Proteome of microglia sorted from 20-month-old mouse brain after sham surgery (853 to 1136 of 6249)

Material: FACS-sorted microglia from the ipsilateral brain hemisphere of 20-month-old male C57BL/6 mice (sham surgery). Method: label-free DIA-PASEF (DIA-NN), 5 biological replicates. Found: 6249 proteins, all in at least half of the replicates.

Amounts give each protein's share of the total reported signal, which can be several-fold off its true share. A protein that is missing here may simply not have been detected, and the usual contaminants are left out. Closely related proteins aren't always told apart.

| gene name | name | share (ppm) | detected in |
| --- | --- | --- | --- |
| Mta2 | Metastasis-associated protein MTA2 | 210 | 5/5 |
| Hars1 | Histidine--tRNA ligase, cytoplasmic | 210 | 5/5 |
| Rap1gds1 | Rap1 GTPase-GDP dissociation stimulator 1 | 210 | 5/5 |
| Hyou1 | Hypoxia up-regulated protein 1 | 210 | 5/5 |
| Atp5mg | ATP synthase F(0) complex subunit g, mitochondrial | 210 | 5/5 |
| Fh | Fumarate hydratase, mitochondrial | 210 | 5/5 |
| Blmh | Bleomycin hydrolase | 210 | 5/5 |
| Smc3 | Structural maintenance of chromosomes protein 3 | 210 | 5/5 |
| Rps7 | Small ribosomal subunit protein eS7 | 210 | 5/5 |
| Fabp5 | Fatty acid-binding protein 5 | 210 | 5/5 |
| Ap2b1 | AP-2 complex subunit beta | 210 | 5/5 |
| Lrrc59 | Leucine-rich repeat-containing protein 59 | 210 | 5/5 |
| Vapb | Vesicle-associated membrane protein-associated protein B | 210 | 5/5 |
| Hnrnpll | Heterogeneous nuclear ribonucleoprotein L-like | 210 | 5/5 |
| H2-D1 | H-2 class I histocompatibility antigen, D-B alpha chain | 210 | 5/5 |
| Suclg1 | Succinate--CoA ligase [ADP/GDP-forming] subunit alpha, mitochondrial | 210 | 5/5 |
| Prkar1a | cAMP-dependent protein kinase type I-alpha regulatory subunit | 210 | 5/5 |
| Skp1 | S-phase kinase-associated protein 1 | 210 | 5/5 |
| Psmd2 | 26S proteasome non-ATPase regulatory subunit 2 | 210 | 5/5 |
| Gpx4 | Phospholipid hydroperoxide glutathione peroxidase GPX4 | 210 | 5/5 |
| Dnm2 | Dynamin-2 | 210 | 5/5 |
| Cd151 | CD151 antigen | 210 | 3/5 |
| Coro1b | Coronin-1B | 210 | 5/5 |
| Ptpn1 | Tyrosine-protein phosphatase non-receptor type 1 | 210 | 5/5 |
| Commd3 | COMM domain-containing protein 3 | 210 | 5/5 |
| Taf15 | TAF15 RNA polymerase II, TATA box binding protein (TBP)-associated factor | 210 | 5/5 |
| Crkl | Crk-like protein | 210 | 5/5 |
| Slc1a2 | Excitatory amino acid transporter 2 | 210 | 5/5 |
| Uggt1 | UDP-glucose:glycoprotein glucosyltransferase 1 | 210 | 5/5 |
| Sting1 | Stimulator of interferon genes protein | 210 | 5/5 |
| Pdcd6 | Programmed cell death protein 6 | 210 | 5/5 |
| Ncf2 | Neutrophil cytosol factor 2 | 210 | 5/5 |
| Erlin2 | Erlin-2 | 210 | 5/5 |
| Itgb1 | Integrin beta-1 | 200 | 5/5 |
| Snap25 | Synaptosomal-associated protein 25 | 200 | 5/5 |
| Rap2c | Ras-related protein Rap-2c | 200 | 5/5 |
| H2bc21 | Histone H2B type 2-E | 200 | 5/5 |
| Pfdn2 | Prefoldin subunit 2 | 200 | 5/5 |
| Pdcd6ip | Programmed cell death 6-interacting protein | 200 | 5/5 |
| Sf3b6 | Splicing factor 3B subunit 6 | 200 | 5/5 |
| Ppp2r1a | Serine/threonine-protein phosphatase 2A 65 kDa regulatory subunit A alpha isoform | 200 | 5/5 |
| Sec31a | Protein transport protein Sec31A | 200 | 5/5 |
| Eif3j1 | Eukaryotic translation initiation factor 3 subunit J-A | 200 | 5/5 |
| G3bp1 | Ras GTPase-activating protein-binding protein 1 | 200 | 5/5 |
| Lpxn | Leupaxin | 200 | 5/5 |
| Rragc | Ras-related GTP-binding protein C | 200 | 5/5 |
| Gnas | Guanine nucleotide-binding protein G(s) subunit alpha isoforms short | 200 | 5/5 |
| Rbm3 | RNA-binding protein 3 | 200 | 5/5 |
| Ptbp3 | Polypyrimidine tract-binding protein 3 | 200 | 5/5 |
| Gngt2 | Guanine nucleotide-binding protein G(I)/G(S)/G(O) subunit gamma-T2 | 200 | 5/5 |
| Renbp | N-acylglucosamine 2-epimerase | 200 | 5/5 |
| Btf3l4 | Transcription factor BTF3 homolog 4 | 200 | 5/5 |
| Usp24 | Ubiquitin carboxyl-terminal hydrolase 24 | 200 | 5/5 |
| Aldh7a1 | Alpha-aminoadipic semialdehyde dehydrogenase | 200 | 5/5 |
| Enoph1 | Enolase-phosphatase E1 | 200 | 5/5 |
| C1qb | Complement C1q subcomponent subunit B | 200 | 5/5 |
| Mecp2 | Methyl-CpG-binding protein 2 | 200 | 5/5 |
| Rpl18 | Large ribosomal subunit protein eL18 | 200 | 5/5 |
| Pygb | Glycogen phosphorylase, brain form | 200 | 5/5 |
| Fcgr3 | Low affinity immunoglobulin gamma Fc region receptor III | 200 | 5/5 |
| Rpl13 | Large ribosomal subunit protein eL13 | 200 | 5/5 |
| Atp6v1a | V-type proton ATPase catalytic subunit A | 200 | 5/5 |
| Ndufa9 | NADH dehydrogenase [ubiquinone] 1 alpha subcomplex subunit 9, mitochondrial | 200 | 5/5 |
| Rab31 | Ras-related protein Rab-31 | 200 | 5/5 |
| Lrpap1 | Alpha-2-macroglobulin receptor-associated protein | 200 | 5/5 |
| Vav1 | Proto-oncogene vav | 200 | 5/5 |
| Vwa8 | von Willebrand factor A domain-containing protein 8 | 200 | 5/5 |
| Nras | GTPase NRas | 200 | 5/5 |
| Pfdn6 | Prefoldin subunit 6 | 200 | 5/5 |
| Lman1 | Protein ERGIC-53 | 200 | 5/5 |
| Rad23a | UV excision repair protein RAD23 homolog A | 200 | 5/5 |
| Dock5 | Dedicator of cytokinesis protein 5 | 200 | 5/5 |
| Pts | 6-pyruvoyl tetrahydrobiopterin synthase | 200 | 5/5 |
| Pon2 | Serum paraoxonase/arylesterase 2 | 200 | 5/5 |
| Phb2 | Prohibitin-2 | 200 | 5/5 |
| Gtf2h2 | General transcription factor IIH subunit 2 | 200 | 5/5 |
| Pdcd5 | Programmed cell death protein 5 | 200 | 5/5 |
| Ndufv1 | NADH dehydrogenase [ubiquinone] flavoprotein 1, mitochondrial | 200 | 5/5 |
| Rpl35a | Large ribosomal subunit protein eL33 | 190 | 5/5 |
| Comt | Catechol O-methyltransferase | 190 | 5/5 |
| Polr2e | DNA-directed RNA polymerases I, II, and III subunit RPABC1 | 190 | 5/5 |
| Tbl1xr1 | F-box-like/WD repeat-containing protein TBL1XR1 | 190 | 5/5 |
| Fcgr1 | High affinity immunoglobulin gamma Fc receptor I | 190 | 5/5 |
| Prkcb | Protein kinase C beta type | 190 | 5/5 |
| Ilf3 | Interleukin enhancer-binding factor 3 | 190 | 5/5 |
| Nmral1 | NmrA-like family domain-containing protein 1 | 190 | 5/5 |
| Tcof1 | Treacle protein | 190 | 5/5 |
| Cmas | N-acylneuraminate cytidylyltransferase | 190 | 5/5 |
| Rab5b | Ras-related protein Rab-5B | 190 | 5/5 |
| Ivd | Isovaleryl-CoA dehydrogenase, mitochondrial | 190 | 5/5 |
| Vps25 | Vacuolar protein-sorting-associated protein 25 | 190 | 5/5 |
| Ndufs8 | NADH dehydrogenase [ubiquinone] iron-sulfur protein 8, mitochondrial | 190 | 5/5 |
| Rpl15 | Large ribosomal subunit protein eL15 | 190 | 5/5 |
| Hpgds | Hematopoietic prostaglandin D synthase | 190 | 5/5 |
| Spcs3 | Signal peptidase complex subunit 3 | 190 | 5/5 |
| Mesd | LRP chaperone MESD | 190 | 5/5 |
| Clint1 | Clathrin interactor 1 | 190 | 5/5 |
| Mef2c | Myocyte-specific enhancer factor 2C | 190 | 5/5 |
| Pcnp | PEST proteolytic signal-containing nuclear protein | 190 | 5/5 |
| Abhd14b | Putative protein-lysine deacylase ABHD14B | 190 | 5/5 |
| Ptprc | Receptor-type tyrosine-protein phosphatase C | 190 | 5/5 |
| Cct6a | T-complex protein 1 subunit zeta | 190 | 5/5 |
| Ndufb4 | NADH dehydrogenase [ubiquinone] 1 beta subcomplex subunit 4 | 190 | 5/5 |
| Vma21 | Vacuolar ATPase assembly integral membrane protein Vma21 | 190 | 5/5 |
| Akr1b7 | Aldo-keto reductase family 1 member B7 | 190 | 5/5 |
| Psma2 | Proteasome subunit alpha type-2 | 190 | 5/5 |
| Map1lc3b | Microtubule-associated protein 1 light chain 3 beta | 190 | 5/5 |
| Bphl | Serine hydrolase BPHL | 190 | 5/5 |
| Pmm2 | Phosphomannomutase 2 | 190 | 5/5 |
| Ndufs6 | NADH dehydrogenase [ubiquinone] iron-sulfur protein 6, mitochondrial | 190 | 5/5 |
| Immt | MICOS complex subunit Mic60 | 180 | 5/5 |
| Eci2 | Enoyl-CoA delta isomerase 2 | 180 | 5/5 |
| Gnao1 | Guanine nucleotide-binding protein G(o) subunit alpha | 180 | 5/5 |
| Hk3 | Hexokinase-3 | 180 | 5/5 |
| Nhp2 | H/ACA ribonucleoprotein complex subunit 2 | 180 | 5/5 |
| Pik3r1 | Phosphatidylinositol 3-kinase regulatory subunit alpha | 180 | 5/5 |
| Acsf2 | Medium-chain acyl-CoA ligase ACSF2, mitochondrial | 180 | 5/5 |
| Atp1a1 | Sodium/potassium-transporting ATPase subunit alpha-1 | 180 | 5/5 |
| Vars1 | Valine--tRNA ligase | 180 | 5/5 |
| Arhgap45 | Rho GTPase-activating protein 45 | 180 | 5/5 |
| Atp6v1c1 | V-type proton ATPase subunit C 1 | 180 | 5/5 |
| Rp2 | Protein XRP2 | 180 | 5/5 |
| Lamtor4 | Ragulator complex protein LAMTOR4 | 180 | 5/5 |
| Dr1 | Protein Dr1 | 180 | 5/5 |
| Ugp2 | UTP--glucose-1-phosphate uridylyltransferase | 180 | 5/5 |
| Thop1 | Thimet oligopeptidase | 180 | 5/5 |
| Mapk14 | Mitogen-activated protein kinase 14 | 180 | 5/5 |
| Lyn | Tyrosine-protein kinase Lyn | 180 | 5/5 |
| Tmed4 | Transmembrane emp24 domain-containing protein 4 | 180 | 5/5 |
| Eif3i | Eukaryotic translation initiation factor 3 subunit I | 180 | 5/5 |
| Psmc5 | 26S proteasome regulatory subunit 8 | 180 | 5/5 |
| Rpl4 | Large ribosomal subunit protein uL4 | 180 | 5/5 |
| Atp5if1 | ATPase inhibitor, mitochondrial | 180 | 5/5 |
| Rps17 | Small ribosomal subunit protein eS17 | 180 | 5/5 |
| Hnmt | Histamine N-methyltransferase | 180 | 5/5 |
| Rtn1 | Reticulon-1 | 180 | 5/5 |
| Gna13 | Guanine nucleotide-binding protein subunit alpha-13 | 180 | 5/5 |
| Sucla2 | Succinate--CoA ligase [ADP-forming] subunit beta, mitochondrial | 180 | 5/5 |
| Gdi1 | Rab GDP dissociation inhibitor alpha | 180 | 5/5 |
| Nudt3 | Diphosphoinositol polyphosphate phosphohydrolase 1 | 180 | 5/5 |
| Sh3kbp1 | SH3 domain-containing kinase-binding protein 1 | 180 | 5/5 |
| Psmb7 | Proteasome subunit beta type-7 | 180 | 5/5 |
| Ech1 | Delta(3,5)-Delta(2,4)-dienoyl-CoA isomerase, mitochondrial | 180 | 5/5 |
| Cdkn2aipnl | CDKN2AIP N-terminal-like protein | 180 | 5/5 |
| P4ha1 | Prolyl 4-hydroxylase subunit alpha-1 | 180 | 5/5 |
| Polr2c | DNA-directed RNA polymerase II subunit RPB3 | 180 | 5/5 |
| Cd2ap | CD2-associated protein | 180 | 5/5 |
| Psmd11 | 26S proteasome non-ATPase regulatory subunit 11 | 180 | 5/5 |
| Gstm5 | Glutathione S-transferase Mu 5 | 180 | 5/5 |
| Pafah1b3 | Platelet-activating factor acetylhydrolase IB subunit alpha1 | 180 | 5/5 |
| Arcn1 | Coatomer subunit delta | 180 | 5/5 |
| Hsd17b11 | Estradiol 17-beta-dehydrogenase 11 | 180 | 5/5 |
| Sdf2l1 | Stromal cell-derived factor 2-like protein 1 | 180 | 5/5 |
| Plek | Pleckstrin | 180 | 5/5 |
| Psmc2 | 26S proteasome regulatory subunit 7 | 180 | 5/5 |
| Nck1 | SH2/SH3 adapter protein Nck1 | 180 | 5/5 |
| Wipf1 | WAS/WASL-interacting protein family member 1 | 180 | 5/5 |
| Pqbp1 | Polyglutamine-binding protein 1 | 180 | 5/5 |
| Dlat | Dihydrolipoyllysine-residue acetyltransferase component of pyruvate dehydrogenase complex, mitochondrial | 180 | 5/5 |
| Ndufa10 | NADH dehydrogenase [ubiquinone] 1 alpha subcomplex subunit 10, mitochondrial | 180 | 5/5 |
| Stat1 | Signal transducer and activator of transcription 1 | 180 | 5/5 |
| Eif3f | Eukaryotic translation initiation factor 3 subunit F | 180 | 5/5 |
| Vat1 | Synaptic vesicle membrane protein VAT-1 homolog | 180 | 5/5 |
| Ddb1 | DNA damage-binding protein 1 | 180 | 5/5 |
| Rtn4 | Reticulon-4 | 170 | 5/5 |
| Luc7l3 | Luc7-like protein 3 | 170 | 5/5 |
| Sephs1 | Selenide, water dikinase 1 | 170 | 5/5 |
| Ilf2 | Interleukin enhancer-binding factor 2 | 170 | 5/5 |
| Psmb6 | Proteasome subunit beta type-6 | 170 | 5/5 |
| Acot13 | Acyl-coenzyme A thioesterase 13 | 170 | 5/5 |
| Atic | Bifunctional purine biosynthesis protein ATIC | 170 | 5/5 |
| Ndufs4 | NADH dehydrogenase [ubiquinone] iron-sulfur protein 4, mitochondrial | 170 | 5/5 |
| Chd4 | Chromodomain-helicase-DNA-binding protein 4 | 170 | 5/5 |
| Cisd1 | CDGSH iron-sulfur domain-containing protein 1 | 170 | 5/5 |
| Cfdp1 | Craniofacial development protein 1 | 170 | 5/5 |
| Cryz | Quinone oxidoreductase | 170 | 5/5 |
| Arf4 | ADP-ribosylation factor 4 | 170 | 5/5 |
| Selenot | Thioredoxin reductase-like selenoprotein T | 170 | 5/5 |
| Lipa | Lysosomal acid lipase/cholesteryl ester hydrolase | 170 | 5/5 |
| Eif3g | Eukaryotic translation initiation factor 3 subunit G | 170 | 5/5 |
| Sun2 | SUN domain-containing protein 2 | 170 | 5/5 |
| Akap8 | A-kinase anchor protein 8 | 170 | 5/5 |
| Ctsc | Dipeptidyl peptidase 1 | 170 | 5/5 |
| Rcn2 | Reticulocalbin-2 | 170 | 5/5 |
| Selenbp1 | Methanethiol oxidase | 170 | 5/5 |
| Rps3a | Small ribosomal subunit protein eS1 | 170 | 5/5 |
| Ckap4 | Cytoskeleton-associated protein 4 | 170 | 5/5 |
| Pcyox1 | Prenylcysteine oxidase 1 | 170 | 5/5 |
| Rnpep | Aminopeptidase B | 170 | 5/5 |
| Ube2k | Ubiquitin-conjugating enzyme E2 K | 170 | 5/5 |
| Fkbp4 | Peptidyl-prolyl cis-trans isomerase FKBP4 | 170 | 5/5 |
| Nup93 | Nuclear pore complex protein Nup93 | 170 | 5/5 |
| Adprs | ADP-ribosylhydrolase ARH3 | 170 | 5/5 |
| Psmd1 | 26S proteasome non-ATPase regulatory subunit 1 | 170 | 5/5 |
| Npc2 | NPC intracellular cholesterol transporter 2 | 170 | 5/5 |
| Drap1 | Dr1-associated corepressor | 170 | 5/5 |
| Cse1l | Exportin-2 | 170 | 5/5 |
| Rbbp9 | Serine hydrolase RBBP9 | 170 | 5/5 |
| Arhgap25 | Rho GTPase-activating protein 25 | 170 | 5/5 |
| Rida | 2-iminobutanoate/2-iminopropanoate deaminase | 170 | 5/5 |
| Galns | N-acetylgalactosamine-6-sulfatase | 170 | 5/5 |
| Ppid | Peptidyl-prolyl cis-trans isomerase D | 170 | 5/5 |
| Snx12 | Sorting nexin-12 | 170 | 5/5 |
| Pfdn1 | Prefoldin subunit 1 | 170 | 5/5 |
| Snx18 | Sorting nexin-18 | 170 | 5/5 |
| Tcirg1 | V-type proton ATPase subunit a | 170 | 5/5 |
| Eif1ax | Eukaryotic translation initiation factor 1A, X-chromosomal | 170 | 5/5 |
| Commd7 | COMM domain-containing protein 7 | 170 | 5/5 |
| Tial1 | Nucleolysin TIAR | 170 | 5/5 |
| Ddx46 | Probable ATP-dependent RNA helicase DDX46 | 170 | 5/5 |
| Csnk2b | Casein kinase II subunit beta | 170 | 5/5 |
| Kif5b | Kinesin-1 heavy chain | 170 | 5/5 |
| Emc8 | ER membrane protein complex subunit 8 | 170 | 5/5 |
| Wbp2 | WW domain-binding protein 2 | 170 | 5/5 |
| Wars1 | Tryptophan--tRNA ligase, cytoplasmic | 170 | 5/5 |
| Prmt1 | Protein arginine N-methyltransferase 1 | 170 | 5/5 |
| Smarce1 | SWI/SNF-related matrix-associated actin-dependent regulator of chromatin subfamily E member 1 | 160 | 5/5 |
| Cpne3 | Copine-3 | 160 | 5/5 |
| Fkbp3 | Peptidyl-prolyl cis-trans isomerase FKBP3 | 160 | 5/5 |
| Snw1 | SNW domain-containing protein 1 | 160 | 5/5 |
| Atp2a2 | Sarcoplasmic/endoplasmic reticulum calcium ATPase 2 | 160 | 5/5 |
| Pck2 | Phosphoenolpyruvate carboxykinase [GTP], mitochondrial | 160 | 5/5 |
| Gatd1 | Glutamine amidotransferase-like class 1 domain-containing protein 1 | 160 | 5/5 |
| Parvg | Gamma-parvin | 160 | 5/5 |
| Tlr3 | Toll-like receptor 3 | 160 | 5/5 |
| Fgd2 | FYVE, RhoGEF and PH domain-containing protein 2 | 160 | 5/5 |
| Tomm34 | Mitochondrial import receptor subunit TOM34 | 160 | 5/5 |
| Glb1 | Beta-galactosidase | 160 | 5/5 |
| Rab35 | Ras-related protein Rab-35 | 160 | 5/5 |
| Psmd9 | 26S proteasome non-ATPase regulatory subunit 9 | 160 | 5/5 |
| Lbr | Delta(14)-sterol reductase LBR | 160 | 5/5 |
| Polr2j | DNA-directed RNA polymerase II subunit RPB11 | 160 | 5/5 |
| Vsir | V-type immunoglobulin domain-containing suppressor of T-cell activation | 160 | 5/5 |
| Zzef1 | Zinc finger ZZ-type and EF-hand domain-containing protein 1 | 160 | 5/5 |
| Nptn | Neuroplastin | 160 | 5/5 |
| Ogdh | 2-oxoglutarate dehydrogenase complex component E1 | 160 | 5/5 |
| Twf1 | Twinfilin-1 | 160 | 5/5 |
| Eif2s2 | Eukaryotic translation initiation factor 2 subunit 2 | 160 | 5/5 |
| Timm13 | Mitochondrial import inner membrane translocase subunit Tim13 | 160 | 5/5 |
| Ipo7 | Importin-7 | 160 | 5/5 |
| Eif2s3x | Eukaryotic translation initiation factor 2 subunit 3, X-linked | 160 | 5/5 |
| Tuba1a | Tubulin alpha-1A chain | 160 | 5/5 |
| Rbm12 | RNA-binding protein 12 | 160 | 5/5 |
| Csk | Tyrosine-protein kinase CSK | 160 | 5/5 |
| Lsm4 | U6 snRNA-associated Sm-like protein LSm4 | 160 | 5/5 |
| Acly | ATP-citrate synthase | 160 | 5/5 |
| Gpr37l1 | G-protein coupled receptor 37-like 1 | 160 | 5/5 |
| Mien1 | Migration and invasion enhancer 1 | 160 | 5/5 |
| Pdxk | Pyridoxal kinase | 160 | 5/5 |
| Igbp1 | Immunoglobulin-binding protein 1 | 160 | 5/5 |
| Glyr1 | Cytokine-like nuclear factor N-PAC | 160 | 5/5 |
| Cand1 | Cullin-associated NEDD8-dissociated protein 1 | 160 | 5/5 |
| Hs1bp3 | HCLS1-binding protein 3 | 160 | 5/5 |
| Tcp1 | T-complex protein 1 subunit alpha | 160 | 5/5 |
| Map2k1 | Dual specificity mitogen-activated protein kinase kinase 1 | 160 | 5/5 |
| Fnbp1 | Formin-binding protein 1 | 160 | 5/5 |
| Ccar1 | Cell division cycle and apoptosis regulator protein 1 | 160 | 5/5 |
| Rtn3 | Reticulon-3 | 160 | 5/5 |
| Ddx23 | Probable ATP-dependent RNA helicase DDX23 | 160 | 5/5 |
| Arf3/Arf1 | ADP-ribosylation factor 3 | 160 | 5/5 |
| Itgav | Integrin alpha-V | 160 | 5/5 |
| Hspa13 | Heat shock 70 kDa protein 13 | 160 | 5/5 |
| Lypla2 | Acyl-protein thioesterase 2 | 160 | 5/5 |
| Purb | Transcriptional regulator protein Pur-beta | 160 | 5/5 |
| Camk2d | Calcium/calmodulin-dependent protein kinase type II subunit delta | 160 | 5/5 |
| Polr2a | DNA-directed RNA polymerase II subunit RPB1 | 160 | 5/5 |
| Crk | Adapter molecule crk | 160 | 5/5 |
| Ranbp2 | E3 SUMO-protein ligase RanBP2 | 160 | 5/5 |
| Gmpr2 | GMP reductase 2 | 160 | 5/5 |
| Spi1 | Transcription factor PU.1 | 160 | 5/5 |
| Ak6 | Adenylate kinase isoenzyme 6 | 160 | 5/5 |
| Csf1r | Macrophage colony-stimulating factor 1 receptor | 160 | 5/5 |
| Cltb | Clathrin light chain B | 160 | 5/5 |
| Smndc1 | Survival of motor neuron-related-splicing factor 30 | 160 | 5/5 |
| Prpf8 | Pre-mRNA-processing-splicing factor 8 | 160 | 5/5 |
| Sirpa | Tyrosine-protein phosphatase non-receptor type substrate 1 | 160 | 5/5 |
| Tmod3 | Tropomodulin-3 | 160 | 5/5 |
| Rps2 | Small ribosomal subunit protein uS5 | 160 | 5/5 |
| Stoml2 | Stomatin-like protein 2, mitochondrial | 160 | 5/5 |
| Aip | AH receptor-interacting protein | 160 | 5/5 |
| Ndufb6 | NADH dehydrogenase [ubiquinone] 1 beta subcomplex subunit 6 | 150 | 5/5 |
| Vps4b | Vacuolar protein sorting-associated protein 4B | 150 | 5/5 |
| Psmc6 | 26S proteasome regulatory subunit 10B | 150 | 5/5 |
| Gtf2i | General transcription factor II-I | 150 | 5/5 |